Homo sapiens PTPN6 (Tyrosine-protein phosphatase non-receptor type 6) (entries 1 to 293 of 587)

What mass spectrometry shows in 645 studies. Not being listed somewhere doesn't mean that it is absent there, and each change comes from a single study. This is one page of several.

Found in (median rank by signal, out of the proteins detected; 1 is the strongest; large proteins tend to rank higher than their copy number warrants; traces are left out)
• intermediate monocytes | no. 76 of 4100 (1 study)
• HMy2.C1R cells | no. 110 of 7700 (1 study)
• MUTZ-3 cells | no. 80 of 4200 (1 study)
• lung alveoli | no. 51 of 1700 (1 study)
• chronic lymphocytic leukemia cells | no. 78 of 3800 (3 studies, 34 to 140)
• OCI-AML3 cells | no. 90 of 4300 (3 studies, 52 to 450)
• peripheral blood mononuclear cells | no. 110 of 5900 (5 studies, 62 to 280)
• lymphoblastoid cells | no. 85 of 3600 (2 studies, 75 to 95)
• naive B cells | no. 82 of 3300 (2 studies, 57 to 110)
• MOLM-13 cells | no. 110 of 5800 (3 studies, 51 to 740)
• PL-21 cells | no. 110 of 5700 (1 study)
• THP-1 cells (Homo sapiens with Mycobacterium marinum) | no. 84 of 3100 (1 study)
• skin-derived mast cells | no. 110 of 4100 (1 study)
• low-density neutrophils | no. 97 of 3200 (1 study)
• monocytes (Homo sapiens with Zika virus) | no. 100 of 2800 (1 study)
• UT-7 cells | no. 150 of 5900 (1 study)
• ML-2 cells | no. 150 of 5800 (1 study)
• B cells | no. 110 of 2900 (3 studies, 91 to 260)
• neutrophils | no. 110 of 3100 (4 studies, 93 to 180)
• Burkitt lymphoma tumor | no. 140 of 4900 (1 study)
• mature scar | no. 79 of 1400 (1 study)
• EOL-1 cells | no. 170 of 5900 (1 study)
• OCI-AML5 cells | no. 180 of 5900 (1 study)
• AML blasts | no. 180 of 5800 (2 studies, 110 to 250)
• circulating osteoprogenitor cells | no. 130 of 2900 (1 study)
• thymus | no. 140 of 3100 (1 study)
• monocytes | no. 140 of 2900 (4 studies, 96 to 230)
• naive T cells | no. 190 of 5400 (1 study)
• CD4+CCR6+ T cells | no. 180 of 5000 (1 study)
• skin mast cells | no. 140 of 2900 (1 study)
• RS4;11 cells | no. 210 of 5800 (1 study)
• SEM cells | no. 250 of 8100 (1 study)
• MOLT-16 cells | no. 160 of 3400 (1 study)
• T2 cells | no. 190 of 4700 (1 study)
• PLB-985 cells | no. 220 of 5900 (1 study)
• peripheral blood leukemia cells | no. 220 of 5600 (3 studies, 190 to 500)
• iPSC-derived microglia | no. 200 of 4800 (4 studies, 190 to 330)
• SD-1 cells | no. 230 of 5700 (1 study)
• blood platelets | no. 160 of 2600 (4 studies, 140 to 300)
• KG-1 cells | no. 240 of 6000 (1 study)
• adipose tissue mast cells | no. 170 of 3000 (1 study)
• umbilical cord blood | no. 150 of 2200 (1 study)
• HEL92.1.7 cells | no. 240 of 5800 (1 study)
• peripheral blood leukocytes | no. 200 of 4100 (1 study)
• iPSC-derived macrophages | no. 220 of 4500 (4 studies, 170 to 570)
• NALM-6 cells | no. 290 of 8100 (1 study)
• SIG-M5 cells | no. 250 of 5800 (1 study)
• bone marrow leukemic blasts | no. 150 of 2200 (1 study)
• platelets | no. 190 of 3100 (7 studies, 170 to 340)
• blood neutrophils | no. 200 of 3500 (10 studies, middle half 150 to 320)
• CD4+ T cells | no. 250 of 5200 (4 studies, 45 to 1600)
• memory T cells | no. 250 of 5500 (1 study)
• gastric tumor tissue immune cells | no. 140 of 1600 (1 study)
• conventional CD4+ T cells | no. 190 of 3000 (1 study)
• leukemic stem/progenitor cells | no. 320 of 7800 (1 study)
• head and neck squamous cell carcinoma tumor | no. 360 of 9200 (1 study)
• bone marrow | no. 240 of 3800 (2 studies, 71 to 420)
• regulatory T cells | no. 220 of 3100 (1 study)
• NB4 cells | no. 280 of 4900 (2 studies, 85 to 470)
• TEX cells | no. 330 of 6800 (1 study)
• spleen | no. 230 of 3200 (1 study)
• mature monocyte-derived dendritic cells (Homo sapiens with human herpesvirus 2) | no. 250 of 3800 (1 study)
• AMO-1 cells | no. 300 of 5300 (1 study)
• CD3+ T cells | no. 230 of 3100 (1 study)
• C1R cells | no. 200 of 2200 (1 study)
• microglia | no. 360 of 7200 (1 study)
• CD34+ hematopoietic stem/progenitor cells | no. 370 of 7000 (1 study)
• monocyte-derived mature dendritic cells (Homo sapiens with Human alphaherpesvirus 2) | no. 270 of 3900 (1 study)
• mature monocyte-derived dendritic cells (Homo sapiens with human herpesvirus 1) | no. 270 of 3800 (1 study)
• monocyte-derived dendritic cells | no. 210 of 2100 (1 study)
• monocyte-derived mature dendritic cells (Homo sapiens with Human alphaherpesvirus 1) | no. 280 of 3900 (1 study)
• LOUCY cells | no. 280 of 3600 (1 study)
• OSU-CLL cells | no. 140 of 840 (1 study)
• SKM-1 cells | no. 360 of 6000 (1 study)
• JeKo-1 cells | no. 350 of 5500 (1 study)
• mobilized peripheral blood CD34+ cells | no. 440 of 8300 (1 study)
• AML cells | no. 370 of 5800 (4 studies, 180 to 500)
• SET-2 cells | no. 380 of 5900 (1 study)
• MV4-11 cells | no. 400 of 6300 (6 studies, 100 to 530)
• vertebra bone marrow | no. 370 of 5400 (1 study)
• ME-1 cells | no. 390 of 5800 (1 study)
• induced regulatory T cells | no. 310 of 3500 (1 study)
• HEL cells | no. 390 of 5500 (1 study)
• THP-1 cells (Homo sapiens with Semliki Forest virus) | no. 380 of 4900 (1 study)
• U1 cells (Homo sapiens with Human immunodeficiency virus 1) | no. 430 of 6400 (1 study)
• monocyte-derived macrophages | no. 340 of 3900 (10 studies, middle half 150 to 530)
• OCI-AML2 cells | no. 400 of 5200 (2 studies, 130 to 670)
• MM6 cells | no. 440 of 5900 (1 study)
• pelvis | no. 420 of 5400 (1 study)
• T cells | no. 350 of 3700 (7 studies, 280 to 1500)
• Mono-Mac-6 cells | no. 450 of 6000 (1 study)
• monocyte-derived mature dendritic cells | no. 370 of 3900 (1 study)
• HPB-ALL cells | no. 340 of 3200 (1 study)
• U937 cells | no. 480 of 5400 (6 studies, 290 to 950)
• white blood cells | no. 310 of 2100 (2 studies, 150 to 460)
• sputum | no. 320 of 2200 (2 studies, 92 to 560)
• THP-1 cells | no. 460 of 4400 (19 studies, middle half 240 to 600)
• vertebra | no. 530 of 5700 (1 study)
• bone marrow plasma cells | no. 510 of 4900 (2 studies, 350 to 670)
• tonsil | no. 440 of 3600 (2 studies, 220 to 650)
• HL-60 cells | no. 490 of 4600 (6 studies, 180 to 1100)
• acute myeloid leukemia cells | no. 480 of 4300 (1 study)
• macrophages | no. 450 of 3600 (2 studies, 410 to 480)
• MM.1S cells | no. 580 of 5600 (8 studies, middle half 420 to 960)
• gingival crevicular fluid (Homo sapiens with microbial community) | no. 390 of 2500 (1 study)
• cerebral thrombus | no. 180 of 530 (1 study)
• pelvis bone marrow | no. 590 of 5500 (1 study)
• peripheral blood AML blasts | no. 600 of 5500 (1 study)
• CD34+ bone marrow cells | no. 520 of 4100 (1 study)
• mature monocyte-derived dendritic cells | no. 500 of 3800 (1 study)
• MCF7 and T47D cells | no. 720 of 7400 (1 study)
• leukocytes | no. 260 of 880 (1 study)
• THP-1 macrophages | no. 600 of 4800 (9 studies, middle half 370 to 700)
• KBM-7 cells | no. 760 of 7500 (1 study)
• CD8+ T cells | no. 430 of 2400 (4 studies, 160 to 920)
• pleura | no. 670 of 5500 (1 study)
• THP-1 macrophages (Homo sapiens with Vaccinia virus) | no. 800 of 7200 (1 study)
• synovial membrane | no. 810 of 7000 (1 study)
• vertebral bone marrow | no. 270 of 760 (1 study)
• PEER cells | no. 590 of 3400 (1 study)
• activated CD4+ T cells | no. 610 of 3400 (1 study)
• intervertebral disc (Homo sapiens with Mycobacterium tuberculosis) | no. 400 of 1400 (1 study)
• colon cancer cells | no. 860 of 6100 (1 study)
• tumor | no. 880 of 6200 (1 study)
• surgical drain fluid | no. 460 of 1700 (1 study)
• uterine fluid | no. 560 of 2400 (1 study)
• nasal mucosa | no. 720 of 4000 (1 study)
• HSB-2 cells | no. 660 of 3300 (1 study)
• OPM-2 cells | no. 1000 of 8100 (1 study)
• bronchoalveolar lavage fluid | no. 520 of 2000 (3 studies, 260 to 1200)
• hematopoietic stem cells | no. 690 of 3500 (1 study)
• LS1034 cells | no. 1000 of 7900 (1 study)
• CCRF-CEM cells | no. 720 of 3600 (1 study)
• NCI-H929 cells | no. 1100 of 8500 (1 study)
• sonicate fluid | no. 520 of 1900 (2 studies, 380 to 660)
• femoral artery | no. 730 of 3600 (1 study)
• SUP-T1 cells | no. 630 of 2700 (2 studies, 340 to 930)
• thrombus | no. 530 of 1800 (2 studies, 200 to 850)
• blood serum | no. 460 of 1300 (1 study)
• skull | no. 830 of 4200 (2 studies, 740 to 920)
• CD8+ T cell clones | no. 680 of 2800 (1 study)
• HCT-15 cells | no. 950 of 5400 (1 study)
• Jurkat cells | no. 1000 of 5900 (18 studies, middle half 640 to 1500)
• SNU-C5 cells (Homo sapiens with Escherichia coli) | no. 1200 of 9100 (1 study)
• ileum | no. 780 of 3500 (1 study)
• SW1463 cells | no. 1200 of 8600 (1 study)
• SNU-C5 cells | no. 1200 of 8000 (1 study)
• MEG-01 cells | no. 1200 of 7300 (2 studies, 1100 to 1200)
• epithelium overlying fibroblastic foci | no. 700 of 2500 (1 study)
• intervertebral disc | no. 520 of 1400 (1 study)
• Ishikawa cells | no. 1200 of 6800 (1 study)
• pancreatic neuroendocrine neoplasm | no. 1200 of 7000 (1 study)
• pancreatic tumor | no. 1000 of 5100 (4 studies, 710 to 1200)
• metastatic pancreatic ductal adenocarcinoma tumor | no. 1200 of 7000 (1 study)
• CD8+ CAR-T cells | no. 1200 of 6400 (1 study)
• skull bone marrow | no. 990 of 4300 (1 study)
• BT-20 cells | no. 1200 of 6000 (2 studies, 570 to 1800)
• KARPAS-45 cells | no. 880 of 3400 (1 study)
• lung tumor | no. 1100 of 4700 (5 studies, 470 to 1700)
• ALL-SIL cells | no. 880 of 3300 (1 study)
• gastric tumor tissue | no. 600 of 1500 (1 study)
• colon | no. 1000 of 4400 (7 studies, 340 to 1500)
• drain fluid | no. 610 of 1500 (1 study)
• adrenal medulla | no. 780 of 2400 (1 study)
• iPSC-derived midbrain progenitor cells | no. 1300 of 6700 (1 study)
• patient-derived tumoroids | no. 1300 of 6600 (1 study)
• nasal secretions | no. 620 of 1400 (1 study)
• CD4+ CAR-T cells | no. 1200 of 5100 (1 study)
• tear fluid | no. 920 of 3000 (5 studies, 760 to 1600)
• lung | no. 950 of 3200 (10 studies, middle half 570 to 1400)
• ovarian tumor | no. 1500 of 7300 (3 studies, 1200 to 2300)
• A549 cells (Homo sapiens with Simian adenovirus Y25 with Severe acute respiratory syndrome coronavirus 2) | no. 1400 of 6400 (1 study)
• SK-N-BE(2) cells | no. 1600 of 7600 (1 study)
• melanoma | no. 1600 of 7300 (3 studies, 640 to 5200)
• mural thrombus | no. 770 of 1700 (1 study)
• gastric tumor stroma | no. 730 of 1500 (1 study)
• oral squamous cell carcinoma | no. 1300 of 4600 (1 study)
• nasal epithelium ALI culture | no. 1200 of 4300 (1 study)
• thyroid | no. 840 of 1900 (1 study)
• colorectal tumor | no. 1200 of 4000 (5 studies, 650 to 2100)
• distal colon | no. 770 of 1600 (1 study)
• 3D bone model | no. 1100 of 3300 (1 study)
• colon mucosa | no. 1200 of 3700 (4 studies, 880 to 1400)
• colorectal cancer organoids | no. 1600 of 6300 (2 studies, 930 to 2200)
• decidua | no. 860 of 1900 (1 study)
• tumor interstitial fluid | no. 940 of 2200 (1 study)
• nasal epithelium ALI culture (Homo sapiens with Severe acute respiratory syndrome coronavirus 2) | no. 1300 of 4300 (1 study)
• breast tumor | no. 1200 of 3700 (6 studies, 790 to 1800)
• breast | no. 1600 of 6600 (2 studies, 1000 to 2300)
• HPAC cells | no. 1600 of 6100 (1 study)
• proximal colon | no. 790 of 1600 (1 study)
• cancer cell lines | no. 1600 of 6600 (1 study)
• blood | no. 620 of 950 (1 study)
• anterior lens capsule | no. 1500 of 5500 (1 study)
• thyroid gland | no. 1300 of 4100 (2 studies, 860 to 1800)
• tumor-associated macrophages | no. 1400 of 4700 (2 studies, 180 to 2700)
• saliva (microbial community with Homo sapiens) | no. 710 of 1100 (1 study)
• NCI-H660 cells | no. 2100 of 9500 (1 study)
• liver metastasis | no. 1800 of 7000 (1 study)
• pancreatic stroma | no. 950 of 2000 (1 study)
• lymph node | no. 990 of 2000 (1 study)
• Kasumi-1 cells | no. 1500 of 4500 (3 studies, 1200 to 1500)
• pancreatic tumor epithelium | no. 1300 of 3200 (1 study)
• sperm | no. 1600 of 5000 (3 studies, 960 to 2700)
• MCF7-TR cells | no. 1300 of 3100 (1 study)
• honeycomb cyst airway | no. 1400 of 3500 (1 study)
• OCI cells | no. 1200 of 2900 (1 study)
• adrenal gland | no. 1900 of 6900 (2 studies, 1400 to 2400)
• TT cells | no. 2100 of 8100 (1 study)
• ovarian carcinoma | no. 1500 of 4400 (1 study)
• pancreatic tumor stroma | no. 1000 of 1900 (1 study)
• alveoli | no. 880 of 1400 (1 study)
• craniopharyngioma | no. 1700 of 5300 (1 study)
• SW480 and SW620 cells | no. 1400 of 3700 (1 study)
• terminal ileum | no. 940 of 1500 (1 study)
• upper respiratory tract swabs (Homo sapiens with Severe acute respiratory syndrome coronavirus 2) | no. 840 of 1200 (1 study)
• EBC-1 cells | no. 2000 of 7100 (1 study)
• esophagus | no. 1900 of 5800 (3 studies, 1100 to 2000)
• myotubes | no. 1700 of 4800 (1 study)
• T-ALL cells | no. 1700 of 4800 (2 studies, 1100 to 2300)
• metastatic tumor | no. 1100 of 2100 (1 study)
• DLD-1 cells | no. 2000 of 6600 (5 studies, 1600 to 3000)
• SW620 cells | no. 2000 of 6800 (3 studies, 860 to 2800)
• cultured cancer cells | no. 2300 of 8300 (1 study)
• HT-29 cells | no. 2300 of 8300 (4 studies, 47 to 3700)
• LNCaP cells | no. 2000 of 6300 (5 studies, 1500 to 3000)
• Ramos cells | no. 2100 of 6600 (3 studies, 160 to 3100)
• MOLT-4 cells | no. 1900 of 5600 (2 studies, 1200 to 2600)
• articular chondrocytes | no. 2200 of 7200 (1 study)
• LS180 cells | no. 2700 of 11000 (1 study)
• colon submucosa/wall | no. 1400 of 3000 (1 study)
• urinary bladder | no. 1400 of 3100 (2 studies, 1000 to 1900)
• oral squamous cell carcinoma tissue | no. 1100 of 1700 (1 study)
• low-grade serous ovarian cancer cells | no. 1500 of 3400 (1 study)
• prostate tumor orthograft (Homo sapiens with Mus musculus) | no. 1400 of 3000 (1 study)
• MCF-7 cells | no. 2100 of 6400 (20 studies, middle half 1700 to 2800)
• rectal cancer | no. 1700 of 4000 (1 study)
• fibroblastic foci | no. 1400 of 2700 (1 study)
• MDA-MB-468 cells | no. 2500 of 8800 (2 studies, 2000 to 3100)
• exocrine pancreas parenchyma | no. 1300 of 2500 (1 study)
• kidney tubules | no. 1900 of 5000 (1 study)
• OCI-Ly1 cells | no. 2400 of 7900 (1 study)
• liver | no. 1900 of 4800 (17 studies, middle half 1300 to 2800)
• mammary epithelial and breast cancer cell lines | no. 1800 of 4300 (1 study)
• kidney cortex | no. 1600 of 3600 (2 studies, 330 to 3000)
• NCI-H2030 cells | no. 2100 of 5600 (2 studies, 2000 to 2100)
• COR-L24 cells | no. 2600 of 8500 (1 study)
• colon organoids | no. 1600 of 3300 (3 studies, 1200 to 3100)
• olfactory mucosa | no. 1600 of 3300 (1 study)
• NCI-H292 cells | no. 2200 of 6000 (1 study)
• colon goblet cells | no. 2300 of 6800 (1 study)
• lung adenocarcinoma cells | no. 2400 of 7100 (2 studies, 1400 to 3400)
• carotid atherosclerotic plaque | no. 1900 of 4400 (1 study)
• lymphoma cell lines | no. 2700 of 9100 (1 study)
• jejunal mucosa | no. 2300 of 6400 (1 study)
• dermis | no. 1400 of 2500 (2 studies, 1300 to 1600)
• HaCaT cells | no. 2400 of 7100 (4 studies, 2100 to 3700)
• H441 cells | no. 2600 of 7700 (2 studies, 2200 to 2900)
• CaOV3 cells | no. 2100 of 5000 (1 study)
• KM12L4a cells | no. 2200 of 5600 (1 study)
• exocrine pancreas | no. 2200 of 5800 (2 studies, 2000 to 2500)
• skin | no. 1800 of 3600 (8 studies, middle half 1400 to 2000)
• intestinal epithelial cell monolayers | no. 2200 of 5500 (1 study)
• prostate cancer organoids | no. 2500 of 7100 (1 study)
• Panc 10.05 cells | no. 2200 of 5500 (1 study)
• pancreatic islets | no. 2300 of 5800 (2 studies, 2200 to 2300)
• ascending colon | no. 1400 of 2300 (1 study)
• skin fibroblasts | no. 2300 of 5700 (3 studies, 2100 to 5700)
• VCaP cells | no. 2400 of 6300 (2 studies, 1800 to 3000)
• AsPC-1 cells | no. 2500 of 6700 (1 study)
• A431 cells | no. 2400 of 6200 (2 studies, 1200 to 3600)
• small airway | no. 1600 of 2600 (1 study)
• BT-474 cells | no. 2400 of 6100 (3 studies, 2300 to 2900)
• subcutaneous adipose tissue | no. 2200 of 4800 (2 studies, 2100 to 2200)
• endometrium | no. 2000 of 4000 (1 study)
• kidney tubulointerstitium | no. 2600 of 6800 (1 study)
• HCT116 cells | no. 2500 of 6300 (21 studies, middle half 1900 to 3500)
• mesenchymal stem cells | no. 2800 of 7500 (1 study)
• LNCaP AI cells | no. 2600 of 6700 (1 study)
• Merkel cell carcinoma xenograft tumor (Homo sapiens with Mus musculus) | no. 3300 of 11000 (1 study)
• glioblastoma | no. 2600 of 6400 (3 studies, 1400 to 5300)
• OE19 cells | no. 1900 of 3200 (1 study)
• A549-ACE2 cells (Homo sapiens with Severe acute respiratory syndrome coronavirus 2) | no. 2500 of 5500 (2 studies, 2200 to 2700)
• organotypic epidermis | no. 2700 of 6700 (1 study)
• colorectal adenoma | no. 2400 of 5200 (2 studies, 2000 to 2800)
• pancreas | no. 2600 of 6200 (3 studies, 2400 to 3000)
• cerebral cortex | no. 2500 of 5600 (1 study)
• urothelial cells | no. 2900 of 7500 (1 study)
• SW480 cells | no. 2800 of 6900 (7 studies, 1600 to 4000)
• mammary xenograft tumor (Homo sapiens with Mus musculus) | no. 3100 of 8100 (1 study)
• urothelial cells (Homo sapiens with BK polyomavirus) | no. 3000 of 7500 (1 study)
• A549-hACE2 cells | no. 2800 of 6700 (1 study)
• jejunal enterocytes | no. 2700 of 6200 (1 study)